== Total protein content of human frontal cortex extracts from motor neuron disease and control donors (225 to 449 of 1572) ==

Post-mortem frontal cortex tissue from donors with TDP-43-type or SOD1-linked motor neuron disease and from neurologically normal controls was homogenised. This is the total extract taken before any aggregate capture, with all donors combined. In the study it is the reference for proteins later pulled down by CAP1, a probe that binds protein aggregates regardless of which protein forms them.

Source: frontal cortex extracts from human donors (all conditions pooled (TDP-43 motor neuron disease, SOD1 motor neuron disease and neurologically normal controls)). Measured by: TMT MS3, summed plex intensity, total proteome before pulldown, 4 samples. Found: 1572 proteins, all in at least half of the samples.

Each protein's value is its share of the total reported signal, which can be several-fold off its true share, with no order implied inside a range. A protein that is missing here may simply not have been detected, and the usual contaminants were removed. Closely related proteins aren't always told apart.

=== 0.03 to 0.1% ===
Gene	Description
ACOT7	Cytosolic acyl coenzyme A thioester hydrolase
ADD1	Alpha-adducin
ADD2	Beta-adducin
AHCYL1	S-adenosylhomocysteine hydrolase-like protein 1
AK1	Adenylate kinase isoenzyme 1
AKR1B1	Aldo-keto reductase family 1 member B1
ALDH4A1	Delta-1-pyrroline-5-carboxylate dehydrogenase, mitochondrial
AP2M1	AP-2 complex subunit mu
APOA1	Apolipoprotein A-I
ARHGDIA	Rho GDP-dissociation inhibitor 1
ATP2B1	Plasma membrane calcium-transporting ATPase 1
ATP6V1C1	V-type proton ATPase subunit C 1
BCAN	Brevican core protein
CADM2	Cell adhesion molecule 2
CADM3	Cell adhesion molecule 3
CAND1	Cullin-associated NEDD8-dissociated protein 1
CCT5	T-complex protein 1 subunit epsilon
CD9	CD9 antigen
CEND1	Cell cycle exit and neuronal differentiation protein 1
CISD1	CDGSH iron-sulfur domain-containing protein 1
CLTB	Clathrin light chain B
CNRIP1	CB1 cannabinoid receptor-interacting protein 1
COX4I1	Cytochrome c oxidase subunit 4 isoform 1, mitochondrial
CRYM	Ketimine reductase mu-crystallin
CSTB	Cystatin-B
CYCS	Cytochrome c
DCTN2	Dynactin subunit 2
DECR1	2,4-dienoyl-CoA reductase [(3E)-enoyl-CoA-producing], mitochondrial
DLST	Dihydrolipoyllysine-residue succinyltransferase component of 2-oxoglutarate dehydrogenase complex, mitochondrial
DNAJC5	DnaJ homolog subfamily C member 5
DNM1	Dynamin-1
DNM1L	Dynamin-1-like protein
DPYSL5	Dihydropyrimidinase-related protein 5
DYNC1H1	Cytoplasmic dynein 1 heavy chain 1
EEF1B2	Elongation factor 1-beta
EEF1G	Elongation factor 1-gamma
ETFA	Electron transfer flavoprotein subunit alpha, mitochondrial
FABP3	Fatty acid-binding protein, heart
FGA	Fibrinogen alpha chain
FGB	Fibrinogen beta chain
FGG	Fibrinogen gamma chain
FLNA	Filamin-A
GDI2	Rab GDP dissociation inhibitor beta
GNAI2	Guanine nucleotide-binding protein G(i) subunit alpha-2
GSTO1	Glutathione S-transferase omega-1
H3-3A/H3C15/H3-4/…	Histone H3.3
HADHA	Trifunctional enzyme subunit alpha, mitochondrial
HAGH	Hydroxyacylglutathione hydrolase, mitochondrial
HMGB1/HMGB1P1	High mobility group protein B1
HNRNPD	Heterogeneous nuclear ribonucleoprotein D0
IGHA1/IGHA2	Immunoglobulin heavy constant alpha 1
IGSF8	Immunoglobulin superfamily member 8
L1CAM	Neural cell adhesion molecule L1
LAP3	Cytosol aminopeptidase
LASP1	LIM and SH3 domain protein 1
LSAMP	Limbic system-associated membrane protein
MAG	Myelin-associated glycoprotein
MAP1LC3B/MAP1LC3B2	Microtubule-associated protein 1 light chain 3 beta
MAP6	Microtubule-associated protein 6
MAPRE3	Microtubule-associated protein RP/EB family member 3
MIF	Macrophage migration inhibitory factor
MYH10	Myosin-10
NAPG	Gamma-soluble NSF attachment protein
NCL	Nucleolin
NIPSNAP2	Protein NipSnap homolog 2
NPTN	Neuroplastin
NSF	Vesicle-fusing ATPase
OLA1	Obg-like ATPase 1
OPCML	Opioid-binding protein/cell adhesion molecule
ORM1	Alpha-1-acid glycoprotein 1
OXR1	Oxidation resistance protein 1
P4HB	Protein disulfide-isomerase
PDHA1	Pyruvate dehydrogenase E1 component subunit alpha, somatic form, mitochondrial
PDHB	Pyruvate dehydrogenase E1 component subunit beta, mitochondrial
PGD	6-phosphogluconate dehydrogenase, decarboxylating
PGM1	Phosphoglucomutase-1
PHGDH	D-3-phosphoglycerate dehydrogenase
PLCB1	1-phosphatidylinositol 4,5-bisphosphate phosphodiesterase beta-1
PPP2R1A	Serine/threonine-protein phosphatase 2A 65 kDa regulatory subunit A alpha isoform
PRDX3	Thioredoxin-dependent peroxide reductase, mitochondrial
PSAP	Prosaposin
RAB1A	Ras-related protein Rab-1A
RAB3A	Ras-related protein Rab-3A
RAC1	Ras-related C3 botulinum toxin substrate 1
RTN1	Reticulon-1
RTN3	Reticulon-3
S100A13	Protein S100-A13
SELENBP1	Methanethiol oxidase
SKP1	S-phase kinase-associated protein 1
SLC1A3	Excitatory amino acid transporter 1
SLC25A4	ADP/ATP translocase 1
SNAP25	Synaptosomal-associated protein 25
SRI	Sorcin
SYP	Synaptophysin
TMOD2	Tropomodulin-2
TPM1	Tropomyosin alpha-1 chain
TPT1	Translationally-controlled tumor protein
YWHAB	14-3-3 protein beta/alpha
YWHAH	14-3-3 protein eta
YWHAQ	14-3-3 protein theta

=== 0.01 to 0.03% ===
Gene	Description
ACTR1A	Alpha-centractin
ADH5	Alcohol dehydrogenase class-3
AHCY	Adenosylhomocysteinase
AKAP12	A-kinase anchor protein 12
AKR1A1	Aldo-keto reductase family 1 member A1
ALDH1A1	Aldehyde dehydrogenase 1A1
ALDH9A1	4-trimethylaminobutyraldehyde dehydrogenase
AP2A2	AP-2 complex subunit alpha-2
ARF3/ARF1/ARF4	ADP-ribosylation factor 3
ASAH1	Acid ceramidase
ATP1B2	Sodium/potassium-transporting ATPase subunit beta-2
ATP5PD	ATP synthase peripheral stalk subunit d, mitochondrial
ATP6V0A1	V-type proton ATPase 116 kDa subunit a 1
ATP6V0D1	V-type proton ATPase subunit d 1
ATP6V1F	V-type proton ATPase subunit F
BCAS1	Breast carcinoma-amplified sequence 1
CAMK2A	Calcium/calmodulin-dependent protein kinase type II subunit alpha
CANX	Calnexin
CAP1	Adenylyl cyclase-associated protein 1
CAPZA1	F-actin-capping protein subunit alpha-1
CAPZB	F-actin-capping protein subunit beta
CCT3	T-complex protein 1 subunit gamma
CCT6A	T-complex protein 1 subunit zeta
CCT7	T-complex protein 1 subunit eta
CCT8	T-complex protein 1 subunit theta
CD47	Leukocyte surface antigen CD47
CD59	CD59 glycoprotein
CFL2	Cofilin-2
CLDN11	Claudin-11
CLIC4	Chloride intracellular channel protein 4
CORO1A	Coronin-1A
COTL1	Coactosin-like protein
CPLX2	Complexin-2
CRIP2	Cysteine-rich protein 2
CRYZ	Quinone oxidoreductase
CYFIP2	Cytoplasmic FMR1-interacting protein 2
CYRIB	CYFIP-related Rac1 interactor B
DNAJC6	Auxilin
DSTN	Destrin
DYNLL2	Dynein light chain 2, cytoplasmic
EEF1A1P5/EEF1A1	Putative elongation factor 1-alpha-like 3
EFHD2	EF-hand domain-containing protein D2
EIF5A/EIF5AL1	Eukaryotic translation initiation factor 5A-1
ENPP6	Glycerophosphocholine cholinephosphodiesterase ENPP6
ERMN	Ermin
FABP5	Fatty acid-binding protein 5
FABP7	Fatty acid-binding protein, brain
GLOD4	Glyoxalase domain-containing protein 4
GMFB	Glia maturation factor beta
GRB2	Growth factor receptor-bound protein 2
GRHPR	Glyoxylate reductase/hydroxypyruvate reductase
GSTM3	Glutathione S-transferase Mu 3
H2BC14/H2BC15/H2BC9/…	Histone H2B type 1-M
HADH	Hydroxyacyl-coenzyme A dehydrogenase, mitochondrial
HAPLN1	Hyaluronan and proteoglycan link protein 1
HMGN3	High mobility group nucleosome-binding domain-containing protein 3
HNRNPA2B1	Heterogeneous nuclear ribonucleoproteins A2/B1
HNRNPK	Heterogeneous nuclear ribonucleoprotein K
HNRNPL	Heterogeneous nuclear ribonucleoprotein L
IGKC	Immunoglobulin kappa constant
IGLC3/IGLC2/IGLC6	Immunoglobulin lambda constant 3
IMPA1	Inositol monophosphatase 1
INA	Alpha-internexin
KRAS	GTPase KRas
LANCL1	Glutathione S-transferase LANCL1
LGALS3	Galectin-3
LGALSL	Galectin-related protein
MAP2K1	Dual specificity mitogen-activated protein kinase kinase 1
MAP4	Microtubule-associated protein 4
ME3	NADP-dependent malic enzyme, mitochondrial
MOG	Myelin-oligodendrocyte glycoprotein
MPI	Mannose-6-phosphate isomerase
MSN	Moesin
MYH9	Myosin-9
NCAN	Neurocan core protein
NCDN	Neurochondrin
NCKAP1	Nck-associated protein 1
NDUFA4	Cytochrome c oxidase subunit NDUFA4
NEFH	Neurofilament heavy polypeptide
NEGR1	Neuronal growth regulator 1
NHERF1	Na(+)/H(+) exchange regulatory cofactor NHE-RF1
NPM1	Nucleophosmin
NTM	Neurotrimin
NUTF2	Nuclear transport factor 2
OPA1	Dynamin-like GTPase OPA1, mitochondrial
OTUB1	Ubiquitin thioesterase OTUB1
PDCD6IP	Programmed cell death 6-interacting protein
PFN2	Profilin-2
PGRMC1	Membrane-associated progesterone receptor component 1
PIP4K2A	Phosphatidylinositol 5-phosphate 4-kinase type-2 alpha
PITPNA	Phosphatidylinositol transfer protein alpha isoform
PPP2CA	Serine/threonine-protein phosphatase 2A catalytic subunit alpha isoform
PPT1	Palmitoyl-protein thioesterase 1
PREP	Prolyl endopeptidase
PRRT2	Proline-rich transmembrane protein 2
PTPN11	Tyrosine-protein phosphatase non-receptor type 11
PURA	Transcriptional activator protein Pur-alpha
RAB11B/RAB11A	Ras-related protein Rab-11B
RAB2A	Ras-related protein Rab-2A
RALA	Ras-related protein Ral-A
RAN	GTP-binding nuclear protein Ran
RPL5	Large ribosomal subunit protein uL18
RRBP1	Ribosome-binding protein 1
RTN4	Reticulon-4
S100A9	Protein S100-A9
SDHA	Succinate dehydrogenase [ubiquinone] flavoprotein subunit, mitochondrial
SEPTIN8	Septin-8
SEPTIN9	Septin-9
SH3BGRL3	SH3 domain-binding glutamic acid-rich-like protein 3
SLC25A6	ADP/ATP translocase 3
SLC3A2	Amino acid transporter heavy chain SLC3A2
SPTBN2	Spectrin beta chain, non-erythrocytic 2
SUCLG1	Succinate--CoA ligase [ADP/GDP-forming] subunit alpha, mitochondrial
SV2A	Synaptic vesicle glycoprotein 2A
SYNJ1	Synaptojanin-1
TAGLN	Transgelin
TRIM2	Tripartite motif-containing protein 2
TUBB	Tubulin beta chain
UBE2L3/UBE2L5	Ubiquitin-conjugating enzyme E2 L3
UBE2V2/UBE2V1	Ubiquitin-conjugating enzyme E2 variant 2
UQCRC1	Cytochrome b-c1 complex subunit 1, mitochondrial
UQCRC2	Cytochrome b-c1 complex subunit 2, mitochondrial
VAPA	Vesicle-associated membrane protein-associated protein A
VDAC1	Non-selective voltage-gated ion channel VDAC1
VDAC2	Non-selective voltage-gated ion channel VDAC2